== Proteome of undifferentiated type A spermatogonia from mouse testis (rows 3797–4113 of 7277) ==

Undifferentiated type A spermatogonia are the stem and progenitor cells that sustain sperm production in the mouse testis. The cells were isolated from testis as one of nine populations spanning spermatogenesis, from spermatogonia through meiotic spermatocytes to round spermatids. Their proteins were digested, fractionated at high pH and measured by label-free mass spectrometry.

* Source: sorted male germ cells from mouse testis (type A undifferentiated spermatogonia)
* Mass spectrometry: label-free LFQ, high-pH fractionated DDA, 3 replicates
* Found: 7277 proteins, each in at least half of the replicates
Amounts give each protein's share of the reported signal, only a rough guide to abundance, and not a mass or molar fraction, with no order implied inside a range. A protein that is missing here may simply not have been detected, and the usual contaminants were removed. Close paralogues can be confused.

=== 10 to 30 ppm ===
Aar2 [Q9D2V5]; Aars2 [Q14CH7]; Acad8 [Q9D7B6]; Acap2 [Q6ZQK5]; Agtrap [Q9WVK0]; Akt3 [Q9WUA6]; Aldh5a1 [Q8BWF0]; Alg1 [Q921Q3]; Alms1 [Q8K4E0]; Anapc13 [Q8R034]; Ankrd13a [Q80UP5]; Arb2a [Q3TNH5]; Arhgef12 [Q8R4H2]; Arid4b [A2CG63]; Armh3 [Q6PD19]; Arxes2/Arxes1 [C0HK80]; Asf1b [Q9DAP7]; Atp5mj [P56379]; Atp6v0a2 [P15920]; Atpaf1 [Q811I0]; Aurka [P97477]; Bckdhb [Q6P3A8]; Bet1 [O35623]; Bloc1s5 [Q8R015]; Borcs5 [Q9D920]; Bpnt2 [Q80V26].
Bsdc1 [Q80Y55]; Bud13 [Q8R149]; C2cd5 [Q7TPS5]; Camk2d [Q6PHZ2]; Ccdc117 [Q6PB51]; Ccdc138 [Q0VF22]; Ccdc77 [Q9CZH8]; Ccdc9 [Q8VC31]; Ccdc91 [Q9D8L5]; Ccdc92 [Q8VDN4]; Cdc20 [Q9JJ66]; Cdc27 [A2A6Q5]; Cdc45 [Q9Z1X9]; Cdh1 [P09803]; Cdkn2a [Q64364]; Cds2 [Q99L43]; Cenpa [O35216]; Cep290 [Q6A078]; Cfap298 [Q8BL95]; Clcn5 [Q9WVD4]; Clns1a [Q61189]; Clptm1l [Q8BXA5]; Cnot4 [Q8BT14]; Cobll1 [Q3UMF0]; Cog8 [Q9JJA2]; Commd2 [Q8BXC6].
Commd9 [Q8K2Q0]; Coq5 [Q9CXI0]; Cox7a2l [Q61387]; Cryl1 [Q99KP3]; Cryzl1 [Q921W4]; Ctps2 [P70303]; Cwf19l2 [Q8BG79]; Cyth2 [P63034]; Dag1 [Q62165]; Daxx [O35613]; Dcaf5 [Q80T85]; Dcp2 [Q9CYC6]; Dctd [Q8K2D6]; Dcun1d5 [Q9CXV9]; Ddx49 [Q4FZF3]; Dgkz [Q80UP3]; Dhodh [O35435]; Dhrs4 [Q99LB2]; Dip2b [Q3UH60]; Dis3l2 [Q8CI75]; Dmrtb1 [A2A9I7]; Dop1a [Q8BL99]; Dop1b [Q3UHQ6]; Dtx2 [Q8R3P2]; Dync2i1 [Q8C761]; Dyrk1a [Q61214].
Ect2 [Q07139]; Edem3 [Q2HXL6]; Efcab5 [A0JP43]; Elf2 [Q9JHC9]; Elp4 [Q9ER73]; Eml2 [Q7TNG5]; Eno3 [P21550]; Epn1 [Q80VP1]; Eral1 [Q9CZU4]; Etv6 [P97360]; Exoc2 [Q9D4H1]; Exosc1 [Q9DAA6]; Faah [O08914]; Fads1 [Q920L1]; Fam107b [Q3TGF2]; Fam118a [Q91YN1]; Fcho2 [Q3UQN2]; Fer [P70451]; Firrm [Q3TQQ9]; Fnbp1 [Q80TY0]; Fnbp4 [Q6ZQ03]; Fpgs [P48760]; Fundc2 [Q9D6K8]; Fut8 [Q9WTS2]; Galc [P54818]; Galnt2 [Q6PB93].
Galnt7 [Q80VA0]; Galt [Q03249]; Gbp2 [Q9Z0E6]; Gcc1 [Q9D4H2]; Ghitm [Q91VC9]; Gins1 [Q9CZ15]; Gldc [Q91W43]; Gng5 [Q80SZ7]; Gnpat [P98192]; Gripap1 [Q8VD04]; Grn [P28798]; Gstm7 [Q80W21]; Gtf2a1 [Q99PM3]; Gtf2a2 [Q80ZM7]; Gtf3c5 [Q8R2T8]; Gucy1b1 [O54865]; Guf1 [Q8C3X4]; Gyg1 [Q9R062]; Hace1 [Q3U0D9]; Hars2 [Q99KK9]; Haus8 [Q99L00]; Hmg20a [Q9DC33]; Hmgcl [P38060]; Hsdl1 [Q8BTX9]; Ift22 [Q9DAI2]; Ift88 [Q61371].
Ikbkg [O88522]; Ing4 [Q8C0D7]; Inpp5b [Q8K337]; Irf3 [P70671]; Iscu [Q9D7P6]; Jade3 [Q6IE82]; Jmy [Q9QXM1]; Kcmf1 [Q80UY2]; Klc1 [O88447]; Klc2 [O88448]; L2hgdh [Q91YP0]; Lactb [Q9EP89]; Lamc1 [P02468]; Lamtor3 [O88653]; Lgals3 [P16110]; Lnpk [Q7TQ95]; Lpcat1 [Q3TFD2]; Lpcat3 [Q91V01]; Lyst [P97412]; M1ap [Q9Z0E1]; Man2c1 [Q91W89]; Map4k5 [Q8BPM2]; Mapk12 [O08911]; Marchf5 [Q3KNM2]; Mavs [Q8VCF0]; Med14 [A2ABV5].
Med18 [Q9CZ82]; Med8 [Q9D7W5]; Mepce [Q8K3A9]; Mns1 [Q61884]; Mpc1 [P63030]; Mpg [Q04841]; Mrpl1 [Q99N96]; Mrpl16 [Q99N93]; Mrpl2 [Q9D773]; Mrpl47 [Q8K2Y7]; Mrpl58 [Q8R035]; Mrps10 [Q80ZK0]; Mrps14 [Q9CR88]; Mrps21 [P58059]; Mtco1 [P00397]; Mtmr12 [Q80TA6]; Myh7 [Q91Z83]; Naa11 [Q3UX61]; Nab1 [Q61122]; Naprt [Q8CC86]; Nav1 [Q8CH77]; Ncaph2 [Q8BSP2]; Ndor1 [A2AI05]; Ndufaf1 [Q9CWX2]; Ndufaf5 [A2APY7]; Nme3 [Q9WV85].
Nme4 [Q9WV84]; Nme7 [Q9QXL8]; Nsa2 [Q9CR47]; Nsun6 [Q7TS68]; Numb [Q9QZS3]; Numbl [O08919]; Nusap1 [Q9ERH4]; Ogfod3 [Q9D136]; Osbpl3 [Q9DBS9]; Otulin [Q3UCV8]; Pacsin1 [Q61644]; Patl1 [Q3TC46]; Pdk2 [Q9JK42]; Pdlim5 [Q8CI51]; Pigu [Q8K358]; Plekha8 [Q80W71]; Plod3 [Q9R0E1]; Pnpla8 [Q8K1N1]; Pofut1 [Q91ZW2]; Polg [P54099]; Polg2 [Q9QZM2]; Polr1e [Q8K202]; Polr1g [Q76KJ5]; Polr2d [Q9D7M8]; Polr3d [Q91WD1]; Pop4 [Q9CR08].
Ppm1f [Q8CGA0]; Ppp2r2d [Q925E7]; Ppp2r5a [Q6PD03]; Ppp4r4 [Q8C0Y0]; Prkci [Q62074]; Psmb10 [O35955]; Ptpra [P18052]; Ptprf [A2A8L5]; Qsox2 [Q3TMX7]; Qtrt1 [Q9JMA2]; Rab21 [P35282]; Rab22a [P35285]; Rab3a [P63011]; Rab8b [P61028]; Rabepk [Q8VCH5]; Rabgap1l [A6H6A9]; Rabl6 [Q5U3K5]; Ralbp1 [Q62172]; Rap1a [P62835]; Rap2c [Q8BU31]; Rfk [Q8CFV9]; Ric1 [Q69ZJ7]; Rnf25 [Q9QZR0]; RO60 [O08848]; Rps6ka5 [Q8C050]; Rptor [Q8K4Q0].
Rsrc1 [Q9DBU6]; Rtn4ip1 [Q924D0]; Rwdd4 [Q9CPR1]; S100pbp [Q9D5K4]; Sco2 [Q8VCL2]; Sdf2l1 [Q9ESP1]; Selenom [Q8VHC3]; Sephs2 [P97364]; Setd2 [E9Q5F9]; Sh3kbp1 [Q8R550]; Sin3b [Q62141]; Ska3 [Q8C263]; Slc12a9 [Q99MR3]; Slc27a1 [Q60714]; Snapin [Q9Z266]; Snx33 [Q4VAA7]; Soat1 [Q61263]; Sord [Q64442]; Spa17 [Q62252]; Spast [Q9QYY8]; Spdl1 [Q923A2]; Ss18 [Q62280]; Ssbp3 [Q9D032]; Ssx2ip [Q8VC66]; Stam [P70297]; Stambp [Q9CQ26].
Stard3nl [Q9DCI3]; Stat5a [P42230]; Stk3 [Q9JI10]; Stk35 [Q80ZW0]; Suds3 [Q8BR65]; Sumf2 [Q8BPG6]; Suv39h2 [Q9EQQ0]; Tab3 [Q571K4]; Taco1 [Q8K0Z7]; Taf4b [G5E8Z2]; Tbc1d22a [Q8R5A6]; Tbc1d25 [A1A5B6]; Tcf12 [Q61286]; Tcf25 [Q8R3L2]; Tfb1m [Q8JZM0]; Tlk1 [Q8C0V0]; Tmcc1 [Q69ZZ6]; Tmed5 [Q9CXE7]; Tmf1 [B9EKI3]; Tmx3 [Q8BXZ1]; Tmx4 [Q8C0L0]; Tomm20 [Q9DCC8]; Tox4 [Q8BU11]; Tp53rkb [Q99PW4]; Tpst1 [O70281]; Trappc6b [Q9D289].
Trdmt1 [O55055]; Trim41 [Q5NCC3]; Trir [Q9D735]; Tsc22d4 [Q9EQN3]; Ttc19 [Q8CC21]; Tubgcp4 [Q9D4F8]; Ube2e1 [P52482]; Uck1 [P52623]; Ugt1a7 [Q6ZQM8]; Ung [P97931]; Usp10 [P52479]; Usp16 [Q99LG0]; Usp42 [B2RQC2]; Vac14 [Q80WQ2]; Vps18 [Q8R307]; Vps35l [Q8BWQ6]; Vps41 [Q5KU39]; Wac [Q924H7]; Washc1 [Q8VDD8]; Washc4 [Q3UMB9]; Wdfy3 [Q6VNB8]; Wdr44 [Q6NVE8]; Wdr54 [Q9R0D8]; Wwc2 [Q6NXJ0]; Wwp2 [Q9DBH0]; Xiap [Q60989].
Yif1b [Q9CX30]; Znf106 [O88466]; Znf219 [Q6IQX8]; Znf451 [Q8C0P7]; Znf516 [Q7TSH3].